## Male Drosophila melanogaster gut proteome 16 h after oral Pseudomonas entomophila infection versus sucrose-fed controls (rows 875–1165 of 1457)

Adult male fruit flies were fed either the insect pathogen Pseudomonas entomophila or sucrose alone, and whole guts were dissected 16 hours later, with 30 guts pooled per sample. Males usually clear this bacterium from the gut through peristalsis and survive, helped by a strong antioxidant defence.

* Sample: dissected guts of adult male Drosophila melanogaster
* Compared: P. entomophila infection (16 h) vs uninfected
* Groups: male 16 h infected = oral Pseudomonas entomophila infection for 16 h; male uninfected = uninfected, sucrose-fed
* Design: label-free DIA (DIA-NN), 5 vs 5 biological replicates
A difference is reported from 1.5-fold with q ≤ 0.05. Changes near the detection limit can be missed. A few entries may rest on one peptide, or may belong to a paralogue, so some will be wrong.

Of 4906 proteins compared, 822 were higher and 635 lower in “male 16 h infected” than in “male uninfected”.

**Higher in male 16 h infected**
* Dmel\CG3909 (Uncharacterized protein); 1.9x, 5/5 agree
* hook (Protein hook); 1.9x, 5/5 agree
* Coq6 (Ubiquinone biosynthesis monooxygenase COQ6, mitochondrial); 1.9x, 5/5 agree
* ca (Claret, isoform A); 1.9x, 5/5 agree
* Mesh1 (Guanosine-3',5'-bis(diphosphate) 3'-pyrophosphohydrolase MESH1); 1.9x, 5/5 agree
* HspB8 (RE23625p); 1.9x, 5/5 agree
* Dmel\CG14721 (Thiamine diphosphokinase); 1.9x, 5/5 agree
* ALT (Alanine transaminase); 1.9x, 5/5 agree
* CG11837 (Probable dimethyladenosine transferase); 1.9x, 5/5 agree
* Mdh2 (Malate dehydrogenase, mitochondrial); 1.9x, 5/5 agree
* Cht8 (Chitinase 8); 1.9x, 5/5 agree
* GstD3 (Inactive glutathione S-transferase D3); 1.9x, 4/4 agree
* Vha44 (V-type proton ATPase subunit C); 1.9x, 5/5 agree
* CG10417 (Probable protein phosphatase CG10417); 1.9x, 5/5 agree
* p24-1 (P24-related-1, isoform A); 1.9x, 5/5 agree
* Acox1 (Acyl-coenzyme A oxidase 1); 1.9x, 5/5 agree
* chk (Chaski, isoform A); 1.9x, 4/4 agree
* CG17465 (LD18032p); 1.9x, 4/4 agree
* Irp-1B (Cytoplasmic aconitate hydratase); 1.9x, 5/5 agree
* Ist1 (IST1 homolog); 1.9x, 5/5 agree
* CG33090 (Non-lysosomal glucosylceramidase); 1.9x, 3/3 agree
* Dmel\CG1648 (Uncharacterized protein, isoform B); 1.9x, 5/5 agree
* PAPLA1 (LD21067p); 1.9x, 5/5 agree
* Acaa (HL08109p); 1.9x, 5/5 agree
* Glyp (Glycogen phosphorylase); 1.9x, 5/5 agree
* Prosalpha6 (Proteasome subunit alpha type-1); 1.9x, 5/5 agree
* Ifrd1 (Interferon-related developmental regulator 1); 1.9x, 5/5 agree
* Dmel\CG8613 (RE10908p); 1.9x, 5/5 agree
* MetRS (Methionine--tRNA ligase, cytoplasmic); 1.9x, 5/5 agree
* sfl (Bifunctional heparan sulfate N-deacetylase/N-sulfotransferase); 1.9x, 4/4 agree
* Vap33 (LD30122p); 1.9x, 5/5 agree
* rdgB (Protein retinal degeneration B); 1.8x, 5/5 agree
* alpha-Est7 (Carboxylic ester hydrolase); 1.8x, 5/5 agree
* Dmel\CG42497 (GEO02620p1); 1.8x, 5/5 agree
* CPT2 (Carnitine palmitoyltransferase 2); 1.8x, 5/5 agree
* Dmel\CG3008 (Serine/threonine-protein kinase RIO3); 1.8x, 5/5 agree
* CG3884-RB (IP19903p); 1.8x, 5/5 agree
* Tnpo (Transportin-1); 1.8x, 5/5 agree
* ATPW (ATP synthase subunit s, mitochondrial); 1.8x, 5/5 agree
* CCT7 (T-complex protein 1 subunit eta); 1.8x, 5/5 agree
* Dmel\CG3704 (GPN-loop GTPase); 1.8x, 5/5 agree
* CG7639 (SAM50-like protein CG7639); 1.8x, 5/5 agree
* Golgin245 (Golgin-245); 1.8x, 5/5 agree
* HtrA2 (Serine protease HTRA2, mitochondrial); 1.8x, 5/5 agree
* car (Vacuolar protein sorting-associated protein 33A); 1.8x, 5/5 agree
* CCT3 (T-complex protein 1 subunit gamma); 1.8x, 5/5 agree
* S6k (Ribosomal protein S6 kinase); 1.8x, 5/5 agree
* ics (Icarus, isoform A); 1.8x, 5/5 agree
* Dmel\CG1344 (Uncharacterized protein, isoform A); 1.8x, 4/4 agree
* Nmdmc (Bifunctional methylenetetrahydrofolate dehydrogenase/cyclohydrolase, mitochondrial); 1.8x, 5/5 agree
* Dmel\CG6567 (Palmitoyl-protein hydrolase); 1.8x, 5/5 agree
* mRpS35 (LD06441p); 1.8x, 5/5 agree
* ima (LD36653p); 1.8x, 5/5 agree
* TrpRS (Tryptophan--tRNA ligase); 1.8x, 5/5 agree
* Smyd5 (Histone-lysine N-trimethyltransferase SMYD5); 1.8x, 5/5 agree
* Dmel\CG5921 (Uncharacterized protein, isoform D); 1.8x, 5/5 agree
* Ech1; 1.8x, 5/5 agree
* Syx7 (LD23667p); 1.8x, 5/5 agree
* Rpt1 (26S proteasome regulatory subunit 7); 1.8x, 5/5 agree
* sle (Protein slender lobes); 1.8x, 5/5 agree
* GstE13 (Glutathione S transferase E13, isoform A); 1.8x, 5/5 agree
* Herc4 (HECT and RLD domain containing E3 ubiquitin ligase 4, isoform C); 1.8x, 5/5 agree
* Muc68D (GH09355p); 1.8x, 5/5 agree
* Dmel\CG17776 (GEO10196p1); 1.8x, 5/5 agree
* SpdS (Spermidine synthase, isoform A); 1.8x, 5/5 agree
* imd (Protein immune deficiency); 1.8x, 5/5 agree
* Dmel\CG13124 (LP20791p); 1.8x, 5/5 agree
* Nubpl (Iron-sulfur cluster transfer protein Nubpl); 1.8x, 5/5 agree
* sta (Small ribosomal subunit protein uS2); 1.8x, 5/5 agree
* Atg16 (Autophagy-related 16, isoform F); 1.8x, 5/5 agree
* Rpn9 (26S proteasome non-ATPase regulatory subunit 13); 1.8x, 5/5 agree
* hppy (Happyhour, isoform A); 1.8x, 5/5 agree
* Irp-1A (Cytoplasmic aconitate hydratase); 1.8x, 5/5 agree
* Prx2 (Peroxiredoxin 2); 1.8x, 5/5 agree
* Hmgs (Hydroxymethylglutaryl-CoA synthase); 1.8x, 5/5 agree
* p47 (NSFL1 cofactor p47); 1.8x, 5/5 agree
* Dmel\CG11594 (FGGY carbohydrate kinase domain-containing protein); 1.8x, 5/5 agree
* Nup43 (Nucleoporin 43kD); 1.8x, 5/5 agree
* Mccc1 (GM14617p); 1.8x, 5/5 agree
* RanBPM (Ran-binding proteins 9/10 homolog); 1.8x, 5/5 agree
* Elp4 (Elongator complex protein 4); 1.8x, 5/5 agree
* CIAPIN1 (Anamorsin homolog); 1.8x, 5/5 agree
* Tps1 (BcDNA.GH08860); 1.8x, 5/5 agree
* hfp (Poly(U)-binding-splicing factor hfp); 1.8x, 5/5 agree
* Dmel\CG5149 (MTOR-associated protein MEAK7); 1.8x, 5/5 agree
* Marc (FI02892p); 1.8x, 5/5 agree
* Phgdh (GH03305p); 1.8x, 5/5 agree
* axed (Axundead, isoform F); 1.8x, 5/5 agree
* Arc1 (Activity-regulated cytoskeleton associated protein 1); 1.8x, 5/5 agree
* LRR (Leucine-rich repeat, isoform F); 1.8x, 5/5 agree
* CG1733 (LD47544p); 1.7x, 5/5 agree
* Mocs3 (Adenylyltransferase and sulfurtransferase MOCS3); 1.7x, 5/5 agree
* Dmel\CG8132 (omega-amidase); 1.7x, 5/5 agree
* CG15018 (LP22879p); 1.7x, 5/5 agree
* hpo (Serine/threonine-protein kinase hippo); 1.7x, 5/5 agree
* CLIP-190 (Restin homolog); 1.7x, 5/5 agree
* Ugt35B1 (UDP-glucuronosyltransferase); 1.7x, 5/5 agree
* Dmel\CG3358 (Deoxyribonuclease TATDN1); 1.7x, 5/5 agree
* Dbp21E2 (DEAD box protein 21E2); 1.7x, 5/5 agree
* Mcm6 (DNA replication licensing factor Mcm6); 1.7x, 5/5 agree
* Dmel\CG10513 (GH13495p); 1.7x, 5/5 agree
* Dmel\CG1983 (Pyridoxal phosphate homeostasis protein); 1.7x, 5/5 agree
* MAP1B (Methionine aminopeptidase); 1.7x, 5/5 agree
* Aldh (Aldehyde dehydrogenase); 1.7x, 5/5 agree
* Fatp3 (Fatty acid transport protein 3, isoform A); 1.7x, 5/5 agree
* Pmm2 (Phosphomannomutase); 1.7x, 5/5 agree
* Cyt-b5-r (Cytochrome b5-related protein); 1.7x, 5/5 agree
* CalpB (Calpain-B); 1.7x, 5/5 agree
* Pax (Paxillin); 1.7x, 5/5 agree
* rdog (LD17001p); 1.7x, 5/5 agree
* Gk1 (Glycerol kinase); 1.7x, 5/5 agree
* Jupiter (Microtubule-associated protein Jupiter); 1.7x, 5/5 agree
* MAP1A (Methionine aminopeptidase); 1.7x, 5/5 agree
* Yod1 (Ubiquitin thioesterase Otu1); 1.7x, 5/5 agree
* Vinc (Vinculin); 1.7x, 5/5 agree
* Dmel\CG5126 (LD42035p); 1.7x, 5/5 agree
* Dmel\CG8778 (SD19268p); 1.7x, 5/5 agree
* Psi (P-element somatic inhibitor, isoform C); 1.7x, 5/5 agree
* Idh3g (Isocitrate dehydrogenase (NAD(+)) 3 non-catalytic subunit gamma, isoform A); 1.7x, 5/5 agree
* NdufA3 (NADH dehydrogenase [ubiquinone] 1 alpha subcomplex subunit 3); 1.7x, 5/5 agree
* Syx6 (HL02043p); 1.7x, 5/5 agree
* CG3760 (Protein CDV3 homolog); 1.7x, 5/5 agree
* gro (Protein groucho); 1.7x, 5/5 agree
* GckIII (non-specific serine/threonine protein kinase); 1.7x, 5/5 agree
* Rtn4ip1 (NAD(P)H oxidoreductase RTN4IP1, mitochondrial); 1.7x, 5/5 agree
* l(2)gl (Lethal(2) giant larvae protein); 1.7x, 5/5 agree
* Zasp52 (PDZ and LIM domain protein Zasp); 1.7x, 5/5 agree
* Dmel\CG6028 (GH23390p); 1.7x, 5/5 agree
* sw (Cytoplasmic dynein 1 intermediate chain); 1.7x, 5/5 agree
* alpha-KGDHC (Dihydrolipoyllysine-residue succinyltransferase component of 2-oxoglutarate dehydrogenase complex, mitochondrial); 1.7x, 5/5 agree
* GAPsec (TBC1 domain family member 13); 1.7x, 5/5 agree
* Dmel\CG14135 (Uncharacterized protein, isoform C); 1.7x, 5/5 agree
* Dmel\CG12868 (IP04230p); 1.7x, 5/5 agree
* Spn43Ab (FI01422p); 1.7x, 5/5 agree
* Usp30 (Ubiquitin carboxyl-terminal hydrolase 30 homolog); 1.7x, 5/5 agree
* Dmel\CG7791 (Peptidase_M3 domain-containing protein); 1.7x, 5/5 agree
* CG16760 (Purine nucleoside phosphorylase); 1.7x, 5/5 agree
* CG3434 (Queuine tRNA-ribosyltransferase accessory subunit 2); 1.7x, 5/5 agree
* Pgk (Phosphoglycerate kinase); 1.7x, 5/5 agree
* CCT8 (T-complex protein 1 subunit theta); 1.7x, 5/5 agree
* betaTub85D/betaTub56D (Tubulin beta-2 chain); 1.7x, 4/5 agree
* Dmel\CG12608 (LD30439p); 1.7x, 5/5 agree
* Dmel\CG9839 (LD40589p); 1.7x, 5/5 agree
* mts (Serine/threonine-protein phosphatase PP2A); 1.7x, 5/5 agree
* scrib (Protein lap4); 1.7x, 5/5 agree

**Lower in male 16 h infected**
* baf (Barrier-to-autointegration factor); 1.9x, 5/5 agree
* BcDNA:GH18955 (GH18955p); 1.9x, 5/5 agree
* Dmel\CG10337 (Ascorbate ferrireductase (transmembrane)); 1.9x, 5/5 agree
* dMPC2 (Mitochondrial pyruvate carrier); 1.9x, 5/5 agree
* Ggamma1 (Guanine nucleotide-binding protein subunit gamma-1); 1.9x, 3/3 agree
* Cht9 (Chitinase 9); 1.9x, 5/5 agree
* Ype (Protein yippee); 1.9x, 5/5 agree
* Mlc-c (Myosin-2 essential light chain); 1.9x, 5/5 agree
* vanin-like (Vanin-like protein 1); 1.9x, 5/5 agree
* BcDNA:LP01183 (CG8661 protein); 1.9x, 4/5 agree
* Ctl1 (Choline transporter-like 1); 1.9x, 4/4 agree
* Dmel\CG11655 (RH04535p); 1.9x, 5/5 agree
* Pld (Phospholipase); 1.9x, 5/5 agree
* Dmel\CG13014 (RE09848p); 1.9x, 5/5 agree
* Pal2 (Peptidyl-alpha-hydroxyglycine alpha-amidating lyase 2); 1.9x, 5/5 agree
* Yip1d1 (Protein YIPF); 1.9x, 5/5 agree
* Dmel\CG11737 (RE12402p); 1.8x, 5/5 agree
* jagn (Protein jagunal); 1.8x, 5/5 agree
* Dmel\CG9915 (Uncharacterized protein, isoform B); 1.8x, 5/5 agree
* Jarid2 (Jumonji, AT rich interactive domain protein 2); 1.8x, 4/4 agree
* Drat (Death resistor Adh domain containing target, isoform C); 1.8x, 5/5 agree
* Rim2 (Mitochondrial carrier protein Rim2); 1.8x, 5/5 agree
* CG17528 (Serine/threonine-protein kinase CG17528); 1.8x, 5/5 agree
* Odj (LD33778p); 1.8x, 4/4 agree
* sno (Protein strawberry notch); 1.8x, 3/3 agree
* PDZ-GEF (Dizzy isoform AII); 1.8x, 5/5 agree
* Ent2 (Equilibrative nucleoside transporter 2, isoform A); 1.8x, 5/5 agree
* Obp99c (GEO07291p1); 1.8x, 5/5 agree
* Dmel\CG15674 (Uncharacterized protein, isoform A); 1.8x, 2/2 agree
* spin (Protein spinster); 1.8x, 5/5 agree
* Dmel\CG9497 (Uncharacterized protein, isoform A); 1.8x, 5/5 agree
* Dmel\CG14883 (FI21838p1); 1.8x, 4/4 agree
* ubl (Ubiquitin-like protein 5); 1.8x, 5/5 agree
* Spp (SD07518p); 1.8x, 5/5 agree
* Dmel\CG8249 (FI02132p); 1.8x, 5/5 agree
* Dmel\CG16953 (GH12359p); 1.8x, 5/5 agree
* CG4622 (Zinc finger CCHC domain-containing protein 8 homolog); 1.8x, 5/5 agree
* RpS27A/RpL40 (Ubiquitin-ribosomal protein eS31 fusion protein); 1.8x, 5/5 agree
* Atg8a (Autophagy-related 8a, isoform A); 1.8x, 5/5 agree
* Ctr1A (Copper transport protein); 1.8x, 5/5 agree
* Tsp42Ef (Tetraspanin); 1.8x, 5/5 agree
* COX5A (Cytochrome c oxidase subunit 5A, mitochondrial); 1.8x, 5/5 agree
* Manf (Mesencephalic astrocyte-derived neurotrophic factor homolog); 1.8x, 5/5 agree
* Dmel\CG1208 (Uncharacterized protein, isoform C); 1.8x, 5/5 agree
* LSm1 (U6 snRNA-associated Sm-like protein LSm1); 1.8x, 5/5 agree
* Dmel\CG1213 (GH17672p); 1.8x, 5/5 agree
* EG:103E12.2 (GH18858p); 1.8x, 5/5 agree
* FucTC (Alpha-(1,3)-fucosyltransferase C); 1.8x, 5/5 agree
* Spase25 (Signal peptidase complex subunit 2); 1.8x, 5/5 agree
* CanB2 (Calcineurin subunit B type 2); 1.8x, 2/2 agree
* GILT2 (GILT-like protein 2); 1.8x, 5/5 agree
* Mpv17 (Mitochondrial inner membrane protein Mpv17); 1.8x, 3/3 agree
* COX6B (Cytochrome c oxidase subunit); 1.8x, 5/5 agree
* RpL24 (Large ribosomal subunit protein eL24); 1.8x, 5/5 agree
* HmgD/HmgZ (High mobility group protein D); 1.8x, 5/5 agree
* Dmel\CG3987 (GH09123p); 1.7x, 5/5 agree
* Hexo2 (Beta-N-acetylhexosaminidase); 1.7x, 5/5 agree
* SLIRP2 (GEO11133p1); 1.7x, 5/5 agree
* Hexo1 (Beta-N-acetylhexosaminidase); 1.7x, 5/5 agree
* CT7856 (RE68558p); 1.7x, 4/4 agree
* RpL38 (Large ribosomal subunit protein eL38); 1.7x, 5/5 agree
* Dmel\CG15117 (Beta-glucuronidase); 1.7x, 5/5 agree
* dpy (Dumpy, isoform Q); 1.7x, 5/5 agree
* Drip (Aquaporin); 1.7x, 5/5 agree
* Adf1 (Transcription factor Adf-1); 1.7x, 5/5 agree
* Oatp33Ea (Solute carrier organic anion transporter family member); 1.7x, 5/5 agree
* CG33169 (Single-pass membrane and coiled-coil domain-containing protein 4 homolog); 1.7x, 5/5 agree
* Rab4 (Small monomeric GTPase); 1.7x, 5/5 agree
* Cyp6a14/Cyp6g1 (Probable cytochrome P450 6a14); 1.7x, 5/5 agree
* mRpS14 (28S ribosomal protein S14, mitochondrial); 1.7x, 5/5 agree
* CG17931 (Putative SERF-like protein); 1.7x, 5/5 agree
* i207 (FI20216p1); 1.7x, 5/5 agree
* Chmp1 (Charged multivesicular body protein 1, isoform A); 1.7x, 5/5 agree
* loj (LD30746p); 1.7x, 5/5 agree
* mRpS5 (Mitochondrial ribosomal protein S5, isoform A); 1.7x, 5/5 agree
* Dmel\CG15279 (Transporter); 1.7x, 5/5 agree
* Dmel\CG17841 (BcDNA.GH12326); 1.7x, 5/5 agree
* sky (GTPase-activating protein skywalker); 1.7x, 5/5 agree
* RpL13A (Large ribosomal subunit protein uL13); 1.7x, 5/5 agree
* CG7872 (DnaJ homolog subfamily C member 25 homolog); 1.7x, 5/5 agree
* DS00941.11 (CG33306 protein); 1.7x, 4/4 agree
* CG13364 (Translation machinery-associated protein 7 homolog); 1.7x, 5/5 agree
* RpL37-1 (Large ribosomal subunit protein eL37A); 1.7x, 5/5 agree
* mRpS16 (Small ribosomal subunit protein bS16m); 1.7x, 5/5 agree
* Naglu (Alpha-N-acetylglucosaminidase); 1.7x, 5/5 agree
* Dmel\CG5555 (BRCA1-associated protein); 1.7x, 5/5 agree
* Dmel\CG7382 (Mitochondrial import inner membrane translocase subunit Tim21); 1.7x, 5/5 agree
* SmD3 (Small nuclear ribonucleoprotein Sm D3); 1.7x, 5/5 agree
* Spase12 (Signal peptidase complex subunit 1); 1.7x, 5/5 agree
* mRpS21 (Mitochondrial ribosomal protein S21, isoform A); 1.7x, 5/5 agree
* Hat1 (Histone acetyltransferase type B catalytic subunit); 1.7x, 5/5 agree
* Dmel\CG42394 (HDC12925); 1.7x, 5/5 agree
* CG5021 (Uncharacterized Golgi apparatus membrane protein-like protein CG5021); 1.7x, 5/5 agree
* Creld (RE58433p); 1.7x, 5/5 agree
* Cyt-c1L (Cytochrome c1, heme protein, mitochondrial); 1.7x, 5/5 agree
* Nkap (NF-kappa-B-activating protein); 1.7x, 2/2 agree
* Naxe (NAD(P)H-hydrate epimerase); 1.7x, 5/5 agree
* ND-MNLL (NADH dehydrogenase [ubiquinone] 1 beta subcomplex subunit 1); 1.7x, 5/5 agree
* Nct (Nicastrin); 1.7x, 4/4 agree
* BcDNA:RE30346 (Uncharacterized protein, isoform C); 1.7x, 5/5 agree
* Traf6 (GH01161p); 1.7x, 3/3 agree
* Cdk9 (Cyclin-dependent kinase 9); 1.7x, 4/4 agree
* gzl (E3 ubiquitin-protein ligase Godzilla); 1.7x, 2/2 agree
* RpL26 (GEO07453p1); 1.7x, 5/5 agree
* Tim14 (Mitochondrial import inner membrane translocase subunit TIM14); 1.7x, 5/5 agree
* Zip99C (Zinc transporter ZIP13 homolog); 1.7x, 5/5 agree
* HINT1 (Histidine triad nucleotide binding protein 1, isoform A); 1.7x, 5/5 agree
* Dmel\CG4287 (GH08991p); 1.7x, 5/5 agree
* Dmel\CG3061 (RH07106p); 1.7x, 5/5 agree
* ATPsynCF6 (ATP synthase-coupling factor 6, mitochondrial); 1.7x, 5/5 agree
* Glo1 (Lactoylglutathione lyase); 1.7x, 5/5 agree
* Dmel\CG12848 (IP05433p); 1.7x, 5/5 agree
* Cerk (Ceramide kinase, isoform A); 1.7x, 5/5 agree
* Surf4 (Surfeit locus protein 4 homolog); 1.7x, 5/5 agree
* mt:ATPase8 (ATP synthase protein 8); 1.7x, 5/5 agree
* Nup44A (Nucleoporin seh1); 1.7x, 5/5 agree
* Vps24 (GH14561p); 1.7x, 5/5 agree
* BcDNA:LP07417 (LP07417p); 1.7x, 5/5 agree
* Abca3 (ATP binding cassette subfamily A, isoform B); 1.7x, 5/5 agree
* meigo (Solute carrier family 35 member B1 homolog); 1.7x, 5/5 agree
* Rsf1 (RNA-binding protein Rsf1); 1.7x, 5/5 agree
* Ccdc58 (Protein MIX23); 1.7x, 5/5 agree
* mRpS33 (Small ribosomal subunit protein mS33); 1.7x, 5/5 agree
* CG5181 (SOSS complex subunit B homolog); 1.6x, 5/5 agree
* Hml (Hemolectin, isoform A); 1.6x, 5/5 agree
* M1BP (LD30467p); 1.6x, 5/5 agree
* Pebp1 (LP12095p); 1.6x, 5/5 agree
* ksh (Protein kish); 1.6x, 5/5 agree
* Acbp2 (Acyl-CoA-binding protein homolog); 1.6x, 5/5 agree
* HP1b (FI06908p); 1.6x, 5/5 agree
* mat1 (ATP synthase subunit C lysine N-methyltransferase); 1.6x, 5/5 agree
* Rab11 (Rab11); 1.6x, 5/5 agree
* Vha100-5 (V-type proton ATPase subunit a); 1.6x, 5/5 agree
* x16 (Serine/arginine-rich splicing factor x16); 1.6x, 5/5 agree
* Jwa (PRA1 family protein); 1.6x, 5/5 agree
* RpL14 (Large ribosomal subunit protein eL14); 1.6x, 5/5 agree
* His4 (Histone H4); 1.6x, 5/5 agree
* Dmel\CG7408 (Uncharacterized protein, isoform B); 1.6x, 5/5 agree
* Dmel\CG6983 (Adipose-secreted signaling protein); 1.6x, 5/5 agree
* mRpL20 (Large ribosomal subunit protein bL20m); 1.6x, 5/5 agree
* 26-29-p (26-29kD-proteinase); 1.6x, 5/5 agree
* Tmem63 (Mechanosensitive cation channel Tmem63); 1.6x, 5/5 agree
* UQCR-6.4 (GEO11443p1); 1.6x, 5/5 agree
* Polr2G (DNA-directed RNA polymerase II subunit RPB7); 1.6x, 5/5 agree
* Dmel\CG11961 (FXNA-like protease); 1.6x, 5/5 agree
* ND-PDSW (NADH dehydrogenase [ubiquinone] 1 beta subcomplex subunit 10); 1.6x, 5/5 agree